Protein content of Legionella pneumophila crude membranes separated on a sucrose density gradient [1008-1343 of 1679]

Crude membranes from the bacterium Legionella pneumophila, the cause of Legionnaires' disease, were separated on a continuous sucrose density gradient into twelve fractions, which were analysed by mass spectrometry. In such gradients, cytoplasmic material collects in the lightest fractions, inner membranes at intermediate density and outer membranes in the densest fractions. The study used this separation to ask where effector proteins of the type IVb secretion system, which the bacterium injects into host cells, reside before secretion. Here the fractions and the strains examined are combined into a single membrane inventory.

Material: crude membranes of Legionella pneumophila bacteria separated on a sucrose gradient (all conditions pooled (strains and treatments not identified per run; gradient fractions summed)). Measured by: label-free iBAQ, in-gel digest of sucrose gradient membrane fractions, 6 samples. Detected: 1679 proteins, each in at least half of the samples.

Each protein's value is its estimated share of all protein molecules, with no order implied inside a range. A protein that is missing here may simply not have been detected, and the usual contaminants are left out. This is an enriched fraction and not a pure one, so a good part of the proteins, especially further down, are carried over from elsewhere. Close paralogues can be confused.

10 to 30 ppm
Gene	Name
aas	2-acylglycerophosphoethanolamine acyltransferase
acsB	Acetyl-coenzyme A synthetase
aguA	Putative agmatine deiminase
ampC	AMPC cephalosporinase
astD	N-succinylglutamate 5-semialdehyde dehydrogenase
bolA	Possible regulator of murein genes BolA
carA	Carbamoyl-phosphate synthase small chain
ccmF	Cytochrome c-type biogenesis protein CcmF
cmr	Multidrug translocase MdfA, chloramphenicol resistance pump Cmr
coaX	Type III pantothenate kinase
cysS	Cysteine--tRNA ligase
dapB	4-hydroxy-tetrahydrodipicolinate reductase
dapE	Succinyl-diaminopimelate desuccinylase
deaD	ATP-dependent RNA helicase DeaD
deoB	Phosphopentomutase
dhs1	Phospho-2-dehydro-3-deoxyheptonate aldolase
dnaQ	DNA polymerase III subunit epsilon
dotB	DotB
dtd	D-aminoacyl-tRNA deacylase
eda	2-dehydro-3-deoxy-phosphogluconate aldolase
edd	6-phosphogluconate dehydratase
fabA	3-hydroxymyristoyl/3-hydroxydecanoyl-(Acyl carrier protein) dehydratases
flgF	Flagellar basal-body rod protein FlgF
fliF	Flagellar M-ring protein
fliG	Flagellar motor switch protein FliG
fliS	Flagellar secretion chaperone FliS
fni	Isopentenyl-diphosphate delta-isomerase
folD	Bifunctional protein FolD
ftsW	Probable peptidoglycan glycosyltransferase FtsW
gbsA	Glycine betaine aldehyde dehydrogenase
glnD	Bifunctional uridylyltransferase/uridylyl-removing enzyme
glnK	Nitrogen regulatory P-II transcription regulator
glpD	Glycerol-3-phosphate dehydrogenase
glyQ	Glycine--tRNA ligase alpha subunit
glyS	Glycine--tRNA ligase beta subunit
gmhA	Phosphoheptose isomerase
grlA	Probable monothiol glutaredoxin GrlA
grxC	Glutaredoxin
guaA	GMP synthase [glutamine-hydrolyzing]
hemB	Delta-aminolevulinic acid dehydratase
hemC	Porphobilinogen deaminase
hipB	Integration host factor subunit beta
hmgA	Homogentisate 1,2-dioxygenase
hutG	Formimidoylglutamase
hutH	Histidine ammonia-lyase
icmC	IcmC (DotE)
iolD	Myo-inositol catabolism protein IolD
iolE	Myo-inositol catabolism protein IolE
kdsA	2-dehydro-3-deoxyphosphooctonate aldolase
kup3	Probable potassium transport system protein Kup 3
legA11	Ankyrin repeat-containing protein
legA3	Ankyrin repeat domain protein
legC4	Coiled-coil-containing protein
legC8	Coiled-coil containing protein
lem3	Phosphocholine hydrolase Lem3
lipA	Lipoyl synthase
lpg0002	Beta sliding clamp
lpg0007	Probable hydrolase
lpg0013	Pirin-like protein
lpg0026	Amino acid permease
lpg0034	Uncharacterized protein
lpg0040	Integral membrane protein
lpg0073	Diguanylate cyclase/phosphodiesterase domain 2
lpg0079	2-polyprenyl-6-methoxyphenol hydroxylase
lpg0087	DUF4254 domain-containing protein
lpg0105	Cytochrome oxidase-like
lpg0128	3-hydroxyisobutyrate dehydrogenase
lpg0166	DUF808 domain-containing protein
lpg0168	ABC-type transport auxiliary lipoprotein component domain-containing protein
lpg0191	Uncharacterized protein
lpg0197	UPF0145 protein lpg0197
lpg0219	DUF6671 domain-containing protein
lpg0223	Transcriptional regulator, LysR family
lpg0226	Multidrug efflux protein, outer membrane component
lpg0243	Short chain dehydrogenase
lpg0265	Multicopper oxidase
lpg0270	Nicotinate phosphoribosyltransferase
lpg0296	Hypothetical phosphotransferase
lpg0300	Dihydrofolate reductase
lpg0369	Carboxylesterase/phospholipase
lpg0371	UPF0125 protein lpg0371
lpg0383	Type IV secretion protein IcmL
lpg0391	SM20-related protein
lpg0428	VOC domain-containing protein
lpg0477	RNA polymerase sigma-54 factor
lpg0583	Phosphate transporter
lpg0605	Nitrogen fixation protein (Fe-S cluster formation) NifU
lpg0619	Glyoxylase
lpg0633	Polysaccharide deacetylase
lpg0651	Malate oxidoreductase
lpg0670	PNPLA domain-containing protein
lpg0674	Adenylate cyclase
lpg0693	LigA, interaptin
lpg0744	GGDEF domain protein
lpg0789	Alginate O-acetyltransferase AlgI
lpg0832	Oxidoreductase dehydrogenase, short chain
lpg0839	3-deoxy-D-manno-octulosonate 8-phosphate phosphatase KdsC
lpg0883	Periplasmic protein
lpg0897	Na/Ca antiporter
lpg0906	Flagellar biosynthesis/type III secretory pathway chaperone
lpg0947	2-oxoglutarate ferredoxin oxidoreductase alpha subunit
lpg0963	Type IV secretion protein Dot
lpg1029	Chemiosmotic efflux system protein A-like protein
lpg1030	Transporter
lpg1084	DUF1016 domain-containing protein
lpg1088	Nucleotidyltransferase PLUS glutamate rich protein GrpB PLUS ribosomal protein alanine acetyltransferase
lpg1096	Chemiosmotic efflux system B protein A
lpg1159	Permeases of drug/transporter
lpg1175	Hydrolase, alpha/beta fold family
lpg1176	Zn-dependent protease
lpg1321	Oxidoreductase
lpg1365	DUF4124 domain-containing protein
lpg1366	UPF0246 protein lpg1366
lpg1378	Proton/peptide symporter, POT family protein
lpg1407	Dolichol monophosphate mannose synthase
lpg1429	Chorismate lyase
lpg1432	FAD linked oxidase
lpg1451	YbhB/YbcL family Raf kinase inhibitor-like protein
lpg1453	Uncharacterized protein
lpg1460	Cofactor-independent phosphoglycerate mutase
lpg1465	Transporter
lpg1491	Uncharacterized protein
lpg1510	D-alanine-aminotransferase
lpg1517	Membrane fusion protein (MFP) family protein
lpg1520	DUF1820 domain-containing protein
lpg1525	CAAX amino terminal protease family protein
lpg1550	tRNA-(Ms(2)io(6)a)-hydrolase(TRNA hydroxylase)
lpg1608	MutT/nudix family protein
lpg1624	Alpha/beta hydrolase
lpg1652	Myo-inositol-2-dehydrogenase
lpg1664	Penicillin binding protein 1C, peptidoglycan biosynthesis
lpg1689	Uncharacterized protein lpg1689
lpg1691	Uncharacterized transporter lpg1691
lpg1700	Uracil DNA glycosylase
lpg1706	Arginine N-succinyltransferase
lpg1709	Spermidine synthase
lpg1716	Uncharacterized protein
lpg1727	Hydrolase
lpg1733	Chloride channel protein EriC (Voltage gated)
lpg1741	FecR protein domain-containing protein
lpg1773	Eukaryotic small stress protein PASS1
lpg1783	Site-determining protein
lpg1795	Oxidoreductase, short chain dehydrogenase/reductase family
lpg1798	Rho-GAP domain-containing protein
lpg1809	Uncharacterized protein
lpg1817	Uncharacterized protein
lpg1850	Rhodanese domain protein
lpg1924	Protein kinase domain containing protein
lpg1942	3-hydroxyacyl CoA dehydrogenase
lpg1962	Peptidyl-prolyl cis-trans isomerase
lpg2008	Endoribonuclease L-PSP
lpg2011	Stress-induced protein
lpg2019	Serine metalloprotease
lpg2035	Transporter, Zip family
lpg2039	Putative mevalonate kinase
lpg2040	Mevalonate diphosphate decarboxylase
lpg2069	Transposase Tn5
lpg2072	Uncharacterized protein
lpg2110	YHS domain-containing protein
lpg2133	Proline/glycine betaine transporter
lpg2163	(AraC family) transcriptional regulator
lpg2183	Regulatory protein, SyrP-like
lpg2196	Ornithine cyclodeaminase
lpg2207	Murein L,D-transpeptidase catalytic domain family protein
lpg2218	Choline monooxygenase
lpg2227	Acetyl CoA carboxylase alpha subunit
lpg2242	DUF1688 domain-containing protein
lpg2249	Glutamine amidotransferase, class I
lpg2250	Alcohol dehydrogenase, iron containing
lpg2254	UPF0276 protein lpg2254
lpg2280	Glutathione S-transferase
lpg2294	Hydrolase (Haloacid dehalogenase family)
lpg2355	Amidase (Enantiomer selective)
lpg2393	Bacterioferritin (Cytochrome b1)
lpg2435	Lysozyme inhibitor LprI-like N-terminal domain-containing protein
lpg2439	NADPH-dependent FMN reductase domain protein
lpg2442	PhnB protein
lpg2460	Nuclear transport factor 2 family protein
lpg2480	Cellobiose phosphorylase
lpg2484	dITP/XTP pyrophosphatase
lpg2537	5-carboxyvanillate decarboxylase
lpg2551	DUF2306 domain-containing protein
lpg2555	HAD family hydrolase
lpg2571	Uncharacterized protein
lpg2597	DNA processing enzyme DprA (SMF family)
lpg2603	DrrA phosphatidylinositol 4-phosphate binding domain-containing protein
lpg2628	Membrane protein
lpg2672	Zinc protease (Peptidase, M16 family)
lpg2724	Coiled coil protein
lpg2757	DUF547 domain-containing protein
lpg2758	Sulfatase N-terminal domain-containing protein
lpg2811	UPF0229 protein lpg2811
lpg2814	Aminopeptidase
lpg2865	6-pyruvoyl tetrahydropterin synthase, putative
lpg2867	Thioesterase
lpg2873	L-asparaginase I (Cytoplasmic)
lpg2879	Uncharacterized protein
lpg2881	Ion-translocating oxidoreductase complex subunit B
lpg2923	ABC transporter, ATP binding protein
lpg2927	Helicase
lpg2936	Ribosomal RNA small subunit methyltransferase E
lpg2958	Transmembrane protein
lpg2962	Sodium-type flagellar protein
lpg2972	Threonylcarbamoyl-AMP synthase
lpxD	UDP-3-O-(3-hydroxymyristoyl) glucosamine N-acyltransferase
motB	Chemotaxis (Motility protein B) transmembrane
mpl	UDP-N-acetylmuramate--L-alanyl-gamma-D-glutamyl-meso-2,6-diaminoheptandioate ligase
msrA	Peptide methionine sulfoxide reductase MsrA
murD	UDP-N-acetylmuramoylalanine--D-glutamate ligase
murE3	UDP-N-acetylmuramyl tripeptide synthase
mviN	Probable lipid II flippase MurJ
nadA	Quinolinate synthase
ndh	NADH dehydrogenase transmembrane protein
neuA	CMP-N,N'-diacetyllegionaminic acid synthase
obg	GTPase Obg
orn	Oligoribonuclease
pdxH	Pyridoxine/pyridoxamine 5'-phosphate oxidase
pdxJ	Pyridoxine 5'-phosphate synthase
pgi	Glucose-6-phosphate isomerase
pgl	6-phosphogluconolactonase
phhA	Phenylalanine-4-hydroxylase
pksJ	Polyketide synthase, type I
pmbA	Peptide maturation protein PmbA
ppk	Polyphosphate kinase
prfA	Peptide chain release factor 1
prfB	Peptide chain release factor 2
proS	Proline--tRNA ligase
prpB	2-methylisocitrate lyase
purD	Phosphoribosylamine--glycine ligase
purL2	Phosphoribosylformylglycinamidine synthase subunit PurL
purQ	Phosphoribosylformylglycinamidine synthase subunit PurQ
pykA	Pyruvate kinase
pyrC	Dihydroorotase
recN	DNA repair protein RecN
recR	Recombination protein RecR
rfbB	dTDP-glucose 4,6-dehydratase
ribE	Riboflavin synthase, alpha subunit RibE
ribF	Riboflavin biosynthesis protein
ribH	6,7-dimethyl-8-ribityllumazine synthase
rlmD	23S rRNA (uracil(1939)-C(5))-methyltransferase RlmD
rlmL	Ribosomal RNA large subunit methyltransferase K/L
rnc	Ribonuclease 3
rodA	Peptidoglycan glycosyltransferase MrdB
rpmF	Large ribosomal subunit protein bL32
rpsT	Small ribosomal subunit protein bS20
sdeA	Ubiquitinating/deubiquitinating enzyme SdeA
sfcA	Malate oxidoreductase
sidA	SidA
sidC	SidC, interaptin
sidE	Ubiquitinating enzyme SidE
sodC	Superoxide dismutase [Cu-Zn]
spoT	Guanosine-3, 5-bis(Diphosphate)-3-pyrophosphohydrolase
thyA	Thymidylate synthase
tpiA	Triosephosphate isomerase
tpm	Thiopurine S-methyltransferase
trhO	tRNA uridine(34) hydroxylase
trpA	Tryptophan synthase alpha chain
trxA3	Thioredoxin
ubiX	Flavin prenyltransferase UbiX
ugpQ	Glycerophosphoryl diester esterase
upp	Uracil phosphoribosyltransferase
vipF	N-terminal acetyltransferase, GNAT family
xapA	Purine nucleoside phosphorylase
xcpU	General secretion pathway protein LspH
ydiC	HesB family protein
yrdA	Transferase
yueD	Sepiapterin reductase
ywtG	D-xylose (Galactose, arabinose)-proton symporter
zwf	Glucose-6-phosphate 1-dehydrogenase

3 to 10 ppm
Gene	Name
argE	Acetylornithine deacetylase
aroA	3-phosphoshikimate 1-carboxyvinyltransferase
cdd	Cytidine deaminase
csaA	Chaperonin CsaA
csrA-2	Translational regulator CsrA
dbpA	ATP dependent RNA helicase DbpA
erpA	Iron-sulfur cluster insertion protein ErpA
fliA	RNA polymerase sigma factor FliA
fliD	Flagellar hook-associated protein 2
infA	Translation initiation factor IF-1
kdsB	3-deoxy-manno-octulosonate cytidylyltransferase
kmo	Kynurenine 3-monooxygenase
lipB	Octanoyltransferase
lpg0192	Heat shock hsp20
lpg0439	LPG0439 HIT-related domain-containing protein
lpg0468	Lipase A
lpg0622	Transmembrane protein
lpg0838	LPS export ABC transporter periplasmic protein LptC
lpg0840	Arabinose 5-phosphate isomerase
lpg0849	ABC transporter, ATP binding protein
lpg0885	Glycosyl hydrolase
lpg0965	LphB
lpg1028	Chemiosmotic efflux system C protein B
lpg1073	DUF4263 domain-containing protein
lpg1095	Chemiosmotic efflux system B protein B
lpg1209	PhzF family phenazine biosynthesis protein
lpg1446	Segregation and condensation protein B
lpg1499	Uncharacterized protein
lpg1651	IolC/IolB transferase kinase protein
lpg1656	ATP-grasp fold RimK-type domain-containing protein
lpg1679	DUF6969 domain-containing protein
lpg1867	Site specific recombinase, phage integrase
lpg1918	cellulase
lpg2017	DUF2845 domain-containing protein
lpg2261	Phosphate acetyl/butyryltransferase family protein includes: (Dehydratase mit MaoC domain
lpg2264	Molecular chaperone
lpg2311	Interaptin
lpg2346	Transcriptional regulator
lpg2350	Alkylhydroperoxide reductase, AhpC/TSA family
lpg2542	Uncharacterized protein
lpg2587	Probable thermolabile hemolysin
lpg2734	Sensor protein LuxN
lpg2736	Uroporphyrinogen III methylase
lpg2812	Sporulation protein
lpg2849	TPR repeat
lpg2919	(Serine-type) D-alanyl-D-alanine carboxypeptidase
lpg2947	ABC transporter, ATP binding protein
maeA	Malate dehydrogenase (NAD-linked), malic enzyme
mnmG	tRNA uridine 5-carboxymethylaminomethyl modification enzyme MnmG
murB	UDP-N-acetylenolpyruvoylglucosamine reductase
mutS	DNA mismatch repair protein MutS
nadK	NAD kinase
pilD	Type 4 prepilin-like proteins leader peptide-processing enzyme
polI	DNA polymerase I
prfC	Peptide chain release factor 3
purH	Bifunctional purine biosynthesis protein PurH
queE	7-carboxy-7-deazaguanine synthase
rimO	Ribosomal protein uS12 methylthiotransferase RimO
ruvA	Holliday junction branch migration complex subunit RuvA
smc	Chromosome partition protein Smc
tmk	Thymidylate kinase
tphA	TphA (ProP)
traV	Conjugative transfer: assembly
trmJ	tRNA (cytidine/uridine-2-O-)-methyltransferase TrmJ
ubiD	3-octaprenyl-4-hydroxybenzoate carboxy-lyase
uup-A	ABC transporter ATP binding protein
zapD	Cell division protein ZapD